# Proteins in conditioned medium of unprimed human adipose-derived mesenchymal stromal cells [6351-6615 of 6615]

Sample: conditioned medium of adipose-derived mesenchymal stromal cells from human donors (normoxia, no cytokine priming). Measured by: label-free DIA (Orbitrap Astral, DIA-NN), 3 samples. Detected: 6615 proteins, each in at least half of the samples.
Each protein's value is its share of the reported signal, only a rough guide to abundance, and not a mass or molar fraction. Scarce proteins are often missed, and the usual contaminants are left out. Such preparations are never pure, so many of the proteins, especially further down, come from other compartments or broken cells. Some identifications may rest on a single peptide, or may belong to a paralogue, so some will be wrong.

| rank | symbol | abundance (ppm) | seen in | known location |
| --- | --- | --- | --- | --- |
| 6351 | USP12 | 0.082 | 2/3 | nucleus and cytoplasm |
| 6352 | CASKIN2 | 0.082 | 2/3 | cytoplasm |
| 6353 | NMRK1 | 0.081 | 2/3 |  |
| 6354 | SLC27A3 | 0.081 | 2/3 | mitochondrion |
| 6355 | WBP4 | 0.081 | 2/3 | nucleus |
| 6356 | PUS7L | 0.081 | 2/3 |  |
| 6357 | SYT11 | 0.08 | 2/3 | cytoplasmic vesicle membrane and perikaryon |
| 6358 | RNLS | 0.079 | 2/3 | secreted |
| 6359 | TASOR | 0.078 | 2/3 | nucleus and chromosome |
| 6360 | APBB2 | 0.078 | 2/3 | endoplasmic reticulum and Golgi |
| 6361 | DNMT3A | 0.078 | 2/3 | nucleus and chromosome |
| 6362 | CYP2U1 | 0.077 | 3/3 | endoplasmic reticulum and microsome membrane |
| 6363 | CKS1B | 0.077 | 2/3 |  |
| 6364 | RUNX1T1 | 0.077 | 2/3 | nucleus |
| 6365 | DHRS11 | 0.077 | 2/3 | secreted |
| 6366 | ALKBH4 | 0.077 | 2/3 | cytoplasm and nucleus |
| 6367 | ATF6 | 0.076 | 2/3 | endoplasmic reticulum and Golgi |
| 6368 | BBS1 | 0.076 | 2/3 | cell projection and cilium membrane |
| 6369 | TRMT2A | 0.075 | 2/3 | cytoplasm and cytosol |
| 6370 | ACSS3 | 0.075 | 2/3 | mitochondrion |
| 6371 | RHOQ | 0.074 | 2/3 | cytoplasm and cell membrane |
| 6372 | PTRH1 | 0.074 | 2/3 |  |
| 6373 | WIZ | 0.074 | 2/3 | nucleus |
| 6374 | PCDHGA9 | 0.073 | 2/3 | cell membrane |
| 6375 | LHFPL2 | 0.073 | 2/3 | membrane |
| 6376 | LYPD3 | 0.073 | 2/3 | cell membrane |
| 6377 | PLCB4 | 0.073 | 2/3 | cell membrane |
| 6378 | NOL7 | 0.073 | 3/3 | nucleus and nucleolus |
| 6379 | ZNF330 | 0.073 | 2/3 | nucleus and nucleolus |
| 6380 | WAC | 0.073 | 2/3 | nucleus |
| 6381 | MED12 | 0.073 | 2/3 | nucleus |
| 6382 | PGS1 | 0.073 | 2/3 | mitochondrion |
| 6383 | PTPMT1 | 0.073 | 2/3 | mitochondrion |
| 6384 | C3orf38 | 0.072 | 2/3 |  |
| 6385 | SLC30A5 | 0.072 | 3/3 | Golgi and cytoplasmic vesicle |
| 6386 | IQSEC1 | 0.071 | 2/3 | cytoplasm and nucleus |
| 6387 | CAMLG | 0.071 | 2/3 | endoplasmic reticulum |
| 6388 | SUZ12 | 0.071 | 2/3 | nucleus |
| 6389 | ARB2A | 0.07 | 2/3 | nucleus and cytoplasm |
| 6390 | C2orf49 | 0.07 | 2/3 | nucleus |
| 6391 | TBPL1 | 0.07 | 2/3 | cytoplasm and nucleus |
| 6392 | ECSIT | 0.07 | 2/3 | cytoplasm and nucleus |
| 6393 | NSMCE4A | 0.069 | 2/3 | nucleus and chromosome |
| 6394 | DMXL1 | 0.069 | 2/3 |  |
| 6395 | PRIM2 | 0.069 | 2/3 |  |
| 6396 | PIK3CD | 0.069 | 2/3 | cytoplasm |
| 6397 | PIKFYVE | 0.069 | 2/3 | endosome membrane and early endosome membrane |
| 6398 | RELB | 0.068 | 2/3 | nucleus and cytoplasm |
| 6399 | DPH1 | 0.067 | 2/3 | nucleus and cytoplasm |
| 6400 | GUCY1B1 | 0.067 | 2/3 | cytoplasm |
| 6401 | NEK1 | 0.067 | 2/3 | nucleus and cytoplasm |
| 6402 | ZFYVE19 | 0.067 | 2/3 | cytoplasm and cytoskeleton |
| 6403 | GTF2H5 | 0.067 | 2/3 | nucleus and cytoplasm |
| 6404 | NCAPG2 | 0.067 | 2/3 | nucleus |
| 6405 | UBE2F | 0.067 | 2/3 |  |
| 6406 | MT-ND4 | 0.066 | 2/3 | mitochondrion |
| 6407 | MCUR1 | 0.066 | 3/3 | mitochondrion |
| 6408 | TRUB1 | 0.066 | 2/3 | nucleus and cytoplasm |
| 6409 | CHTF18 | 0.066 | 2/3 | nucleus |
| 6410 | SLC41A3 | 0.065 | 2/3 | mitochondrion |
| 6411 | ATR | 0.065 | 2/3 | nucleus and chromosome |
| 6412 | NICOL1 | 0.065 | 2/3 | secreted and cytoplasm |
| 6413 | TPRN | 0.064 | 2/3 | cell projection and stereocilium |
| 6414 | GAS2L1 | 0.064 | 2/3 | cytoplasm and cytoskeleton |
| 6415 | CCDC9 | 0.063 | 2/3 |  |
| 6416 | FAM120C | 0.063 | 2/3 |  |
| 6417 | ZFYVE9 | 0.063 | 2/3 | cytoplasm and early endosome membrane |
| 6418 | NUF2 | 0.063 | 2/3 | nucleus and chromosome |
| 6419 | SEMA3G | 0.063 | 2/3 | secreted |
| 6420 | SSBP4 | 0.063 | 2/3 | nucleus |
| 6421 | KPTN | 0.062 | 2/3 | lysosome and cell projection |
| 6422 | PBLD | 0.062 | 2/3 |  |
| 6423 | HPS6 | 0.062 | 2/3 | microsome membrane and cytoplasm |
| 6424 | PHF2 | 0.061 | 2/3 | nucleus and nucleolus |
| 6425 | NDUFAF8 | 0.06 | 2/3 | mitochondrion |
| 6426 | GGA2 | 0.06 | 2/3 | Golgi and endosome membrane |
| 6427 | EYA3 | 0.059 | 2/3 | cytoplasm and nucleus |
| 6428 | ATG2B | 0.059 | 2/3 | preautophagosomal structure membrane and lipid droplet |
| 6429 | ZNF687 | 0.059 | 2/3 | cytoplasm and nucleus |
| 6430 | SRCAP | 0.057 | 2/3 | nucleus |
| 6431 | HEATR6 | 0.057 | 2/3 |  |
| 6432 | DNTTIP1 | 0.057 | 2/3 | nucleus |
| 6433 | JUN | 0.056 | 2/3 | nucleus |
| 6434 | EEF1AKMT1 | 0.056 | 2/3 | cytoplasm |
| 6435 | TARBP1 | 0.056 | 2/3 |  |
| 6436 | MIB1 | 0.056 | 2/3 | cytoplasm and cytoskeleton |
| 6437 | YBEY | 0.056 | 2/3 | nucleus |
| 6438 | PPTC7 | 0.056 | 2/3 | mitochondrion |
| 6439 | HAUS5 | 0.056 | 2/3 | cytoplasm and cytoskeleton |
| 6440 | CBR4 | 0.056 | 2/3 | mitochondrion |
| 6441 | FOSL2 | 0.056 | 3/3 | nucleus |
| 6442 | LARGE1 | 0.055 | 2/3 | Golgi |
| 6443 | SLC25A15 | 0.055 | 2/3 | mitochondrion |
| 6444 | WRNIP1 | 0.055 | 2/3 | nucleus and cytoplasm |
| 6445 | PI4K2B | 0.055 | 2/3 | cytoplasm and cytosol |
| 6446 | CAAP1 | 0.055 | 2/3 |  |
| 6447 | PDCD2 | 0.055 | 2/3 | nucleus |
| 6448 | SAMD9L | 0.054 | 2/3 | early endosome and mitochondrion |
| 6449 | WDHD1 | 0.053 | 2/3 | nucleus and nucleoplasm |
| 6450 | DHX40 | 0.053 | 2/3 |  |
| 6451 | TBL1X | 0.053 | 2/3 | nucleus |
| 6452 | TTC19 | 0.053 | 2/3 | mitochondrion |
| 6453 | RNF113A | 0.053 | 2/3 | nucleus |
| 6454 | SPRING1 | 0.052 | 2/3 | Golgi |
| 6455 | DOP1B | 0.052 | 2/3 | early endosome membrane and Golgi |
| 6456 | WDFY2 | 0.051 | 2/3 | endosome and early endosome |
| 6457 | BMP4 | 0.051 | 2/3 | secreted and extracellular space |
| 6458 | TARS2 | 0.051 | 2/3 | mitochondrion |
| 6459 | VMAC | 0.05 | 2/3 | cytoplasm |
| 6460 | LIG4 | 0.05 | 2/3 | nucleus |
| 6461 | STARD7 | 0.05 | 2/3 | mitochondrion |
| 6462 | RUFY3 | 0.05 | 2/3 | cytoplasm and endomembrane system |
| 6463 | KDM8 | 0.05 | 2/3 | nucleus and chromosome |
| 6464 | HVCN1 | 0.05 | 2/3 | cell membrane and apical cell membrane |
| 6465 | MRTFA | 0.049 | 2/3 | cytoplasm and nucleus |
| 6466 | TAF7 | 0.049 | 2/3 | nucleus |
| 6467 | CASP2 | 0.049 | 2/3 |  |
| 6468 | STS | 0.049 | 2/3 | cytoplasmic vesicle and secretory vesicle |
| 6469 | DDHD1 | 0.048 | 2/3 | cytoplasm |
| 6470 | AMOTL2 | 0.048 | 2/3 | recycling endosome and cytoplasm |
| 6471 | GMPR | 0.048 | 2/3 |  |
| 6472 | APLF | 0.048 | 2/3 | nucleus and chromosome |
| 6473 | TENT4B | 0.048 | 2/3 | nucleus and nucleolus |
| 6474 | PWWP2A | 0.047 | 2/3 | nucleus |
| 6475 | CARD6 | 0.047 | 2/3 |  |
| 6476 | KDM1B | 0.047 | 2/3 | nucleus and chromosome |
| 6477 | EMC9 | 0.047 | 2/3 | endoplasmic reticulum |
| 6478 | TTI2 | 0.046 | 2/3 |  |
| 6479 | RTN4IP1 | 0.046 | 2/3 | mitochondrion |
| 6480 | NADK | 0.046 | 2/3 |  |
| 6481 | PKP4 | 0.046 | 2/3 | cell junction and desmosome |
| 6482 | ANKIB1 | 0.046 | 2/3 |  |
| 6483 | DPH6 | 0.045 | 2/3 |  |
| 6484 | MICAL3 | 0.045 | 2/3 | cytoplasm and cell cortex |
| 6485 | FIG4 | 0.045 | 2/3 | endosome membrane |
| 6486 | CTU1 | 0.044 | 2/3 | cytoplasm |
| 6487 | MARF1 | 0.044 | 2/3 | peroxisome |
| 6488 | STK16 | 0.044 | 2/3 | cytoplasm and perinuclear region |
| 6489 | USP28 | 0.043 | 2/3 | nucleus and nucleoplasm |
| 6490 | TRIM4 | 0.043 | 2/3 | cytoplasm |
| 6491 | CYB5R4 | 0.043 | 2/3 | endoplasmic reticulum |
| 6492 | KLHL11 | 0.043 | 2/3 |  |
| 6493 | RGS12 | 0.043 | 2/3 | nucleus and cytoplasm |
| 6494 | TBC1D7 | 0.043 | 2/3 | lysosome and cytoplasmic vesicle |
| 6495 | INPP4A | 0.043 | 2/3 | early endosome membrane and recycling endosome membrane |
| 6496 | TRABD | 0.043 | 2/3 |  |
| 6497 | MARVELD1 | 0.042 | 2/3 | cell membrane and cytoplasm |
| 6498 | ISCA2 | 0.042 | 2/3 | mitochondrion |
| 6499 | COPRS | 0.042 | 2/3 | nucleus |
| 6500 | ENTR1 | 0.042 | 2/3 | cytoplasm and early endosome |
| 6501 | ASPA | 0.042 | 2/3 | cytoplasm and nucleus |
| 6502 | ACTN3 | 0.042 | 2/3 |  |
| 6503 | CRBN | 0.041 | 2/3 | cytoplasm and nucleus |
| 6504 | CNEP1R1 | 0.04 | 2/3 | nucleus and cytoplasm |
| 6505 | AP5B1 | 0.04 | 2/3 |  |
| 6506 | PANK2 | 0.04 | 2/3 | mitochondrion and nucleus |
| 6507 | DENND6A | 0.039 | 2/3 | recycling endosome and cytoplasm |
| 6508 | ST6GALNAC4 | 0.039 | 2/3 | Golgi |
| 6509 | ACTMAP | 0.039 | 2/3 | cytoplasm |
| 6510 | ZFYVE1 | 0.038 | 2/3 | Golgi and endoplasmic reticulum |
| 6511 | ORMDL3 | 0.038 | 2/3 | endoplasmic reticulum |
| 6512 | FICD | 0.038 | 2/3 | endoplasmic reticulum |
| 6513 | PCF11 | 0.038 | 2/3 | nucleus |
| 6514 | NHSL1 | 0.037 | 2/3 |  |
| 6515 | SH3BP5L | 0.037 | 2/3 |  |
| 6516 | WDR46 | 0.037 | 2/3 | nucleus and nucleolus |
| 6517 | RNF41 | 0.037 | 2/3 |  |
| 6518 | C1orf52 | 0.036 | 3/3 |  |
| 6519 | STK11 | 0.036 | 2/3 | nucleus and cytoplasm |
| 6520 | TMEM222 | 0.036 | 2/3 | membrane and cell projection |
| 6521 | ZMYM3 | 0.036 | 2/3 | nucleus |
| 6522 | EEF1AKMT2 | 0.036 | 2/3 | cytoplasm and nucleus |
| 6523 | NR2C2 | 0.036 | 2/3 | nucleus |
| 6524 | CDR2L | 0.036 | 2/3 |  |
| 6525 | STX3 | 0.035 | 2/3 | apical cell membrane and nucleus |
| 6526 | ATG4A | 0.034 | 2/3 | cytoplasm |
| 6527 | ERCC5 | 0.034 | 2/3 | nucleus and chromosome |
| 6528 | RBM15B | 0.034 | 2/3 | nucleus and nucleoplasm |
| 6529 | RAB24 | 0.034 | 2/3 | cytoplasm and cytosol |
| 6530 | SNIP1 | 0.034 | 2/3 | nucleus |
| 6531 | MDFIC | 0.034 | 3/3 | nucleus and nucleolus |
| 6532 | USP35 | 0.034 | 2/3 | cytoplasm and mitochondrion |
| 6533 | HCFC2 | 0.034 | 2/3 | cytoplasm and nucleus |
| 6534 | NUDT12 | 0.034 | 2/3 | cytoplasm and peroxisome |
| 6535 | LIMD2 | 0.034 | 2/3 | cytoplasm and nucleus |
| 6536 | TUBA8 | 0.033 | 2/3 | cytoplasm and cytoskeleton |
| 6537 | DPH7 | 0.033 | 2/3 |  |
| 6538 | LPIN3 | 0.033 | 2/3 | nucleus |
| 6539 | HSF1 | 0.032 | 2/3 | nucleus and cytoplasm |
| 6540 | PPP1R37 | 0.032 | 2/3 |  |
| 6541 | AP4M1 | 0.031 | 2/3 | Golgi and early endosome |
| 6542 | HERPUD2 | 0.031 | 2/3 | membrane |
| 6543 | MTMR10 | 0.031 | 2/3 |  |
| 6544 | TARBP2 | 0.03 | 2/3 | cytoplasm and perinuclear region |
| 6545 | C6orf89 | 0.03 | 2/3 | Golgi and midbody |
| 6546 | UNC13B | 0.029 | 2/3 | cytoplasm and membrane |
| 6547 | TNFRSF14 | 0.028 | 3/3 | cell membrane |
| 6548 | SLC7A6OS | 0.028 | 2/3 | cytoplasm and nucleus |
| 6549 | C8orf33 | 0.028 | 2/3 |  |
| 6550 | ZNF787 | 0.028 | 2/3 | nucleus |
| 6551 | CCNL1 | 0.027 | 2/3 | nucleus and nucleoplasm |
| 6552 | LIMD1 | 0.027 | 2/3 | cytoplasm and nucleus |
| 6553 | DCAF6 | 0.027 | 3/3 | nucleus |
| 6554 | METTL2B | 0.027 | 3/3 | cytoplasm |
| 6555 | ROMO1 | 0.027 | 2/3 | mitochondrion |
| 6556 | SEPSECS | 0.027 | 2/3 | cytoplasm |
| 6557 | BTBD9 | 0.027 | 2/3 |  |
| 6558 | TRPC4AP | 0.027 | 2/3 | cytoplasm and perinuclear region |
| 6559 | PHACTR2 | 0.027 | 2/3 | membrane |
| 6560 | HMG20B | 0.027 | 2/3 | nucleus and chromosome |
| 6561 | TRIM24 | 0.026 | 2/3 | nucleus and cytoplasm |
| 6562 | TMEM35B | 0.026 | 2/3 | membrane |
| 6563 | CHKA | 0.026 | 2/3 | cytoplasm and cytosol |
| 6564 | SP1 | 0.026 | 2/3 | nucleus and cytoplasm |
| 6565 | WARS2 | 0.025 | 2/3 | mitochondrion |
| 6566 | AOX1 | 0.025 | 2/3 | cytoplasm |
| 6567 | MASP2 | 0.024 | 2/3 | secreted |
| 6568 | E2F4 | 0.024 | 2/3 | nucleus |
| 6569 | NFATC2IP | 0.023 | 2/3 | nucleus and cytoplasm |
| 6570 | VAMP2 | 0.023 | 2/3 | cytoplasmic vesicle and secretory vesicle |
| 6571 | SFT2D3 | 0.023 | 2/3 | membrane |
| 6572 | N4BP1 | 0.023 | 2/3 | cytoplasm and cytosol |
| 6573 | TMEM98 | 0.022 | 2/3 | cell membrane and secreted |
| 6574 | SNX14 | 0.021 | 2/3 | lysosome and late endosome membrane |
| 6575 | MEN1 | 0.021 | 2/3 | nucleus |
| 6576 | FEM1B | 0.021 | 2/3 | cytoplasm and nucleus |
| 6577 | CPVL | 0.021 | 2/3 |  |
| 6578 | APBB1 | 0.021 | 2/3 | cell membrane and cytoplasm |
| 6579 | SECISBP2L | 0.021 | 2/3 |  |
| 6580 | TCF12 | 0.02 | 2/3 | nucleus |
| 6581 | DHX35 | 0.02 | 2/3 |  |
| 6582 | KCTD3 | 0.02 | 2/3 | cell membrane |
| 6583 | DDX51 | 0.02 | 2/3 | nucleus and nucleolus |
| 6584 | C15orf40 | 0.02 | 2/3 |  |
| 6585 | SDR39U1 | 0.02 | 2/3 |  |
| 6586 | RHBDD1 | 0.02 | 2/3 | endoplasmic reticulum and mitochondrion |
| 6587 | PNPLA4 | 0.02 | 2/3 | mitochondrion |
| 6588 | PNMA1 | 0.019 | 2/3 | nucleus and nucleolus |
| 6589 | KDM4B | 0.019 | 2/3 | nucleus |
| 6590 | SCAF11 | 0.018 | 2/3 | nucleus |
| 6591 | UNC5C | 0.018 | 2/3 | cell membrane and cell surface |
| 6592 | SCAPER | 0.018 | 2/3 | endoplasmic reticulum and nucleus |
| 6593 | ATG13 | 0.018 | 2/3 | cytoplasm and cytosol |
| 6594 | MGME1 | 0.018 | 2/3 | mitochondrion |
| 6595 | SPG11 | 0.017 | 2/3 | cytoplasm and cytosol |
| 6596 | SCAP | 0.016 | 2/3 | endoplasmic reticulum and Golgi |
| 6597 | TRAF3 | 0.016 | 2/3 | cytoplasm and endosome |
| 6598 | WDCP | 0.015 | 2/3 |  |
| 6599 | C2CD2 | 0.015 | 2/3 | membrane |
| 6600 | WAPL | 0.015 | 2/3 | nucleus and chromosome |
| 6601 | TGFBR1 | 0.015 | 2/3 | cell membrane and cell junction |
| 6602 | DOP1A | 0.014 | 2/3 | Golgi |
| 6603 | IFT122 | 0.013 | 2/3 | cell projection and cilium |
| 6604 | UNC119 | 0.012 | 2/3 | cytoplasm and cytoskeleton |
| 6605 | KXD1 | 0.012 | 2/3 | lysosome |
| 6606 | SLC36A4 | 0.012 | 2/3 | lysosome |
| 6607 | RTTN | 0.011 | 2/3 | cytoplasm and cytoskeleton |
| 6608 | RC3H1 | 0.011 | 2/3 | cytoplasm and p-body |
| 6609 | CDO1 | 0.01 | 2/3 |  |
| 6610 | CASC3 | 0.0091 | 2/3 | cytoplasm and perinuclear region |
| 6611 | NVL | 0.0083 | 2/3 | nucleus and nucleoplasm |
| 6612 | HSPA12B | 0.0081 | 2/3 |  |
| 6613 | DNAAF2 | 0.0076 | 2/3 | cytoplasm and dynein axonemal particle |
| 6614 | TBC1D1 | 0.0065 | 2/3 | nucleus |
| 6615 | ZBED1 | 0.0063 | 2/3 | nucleus and pml body |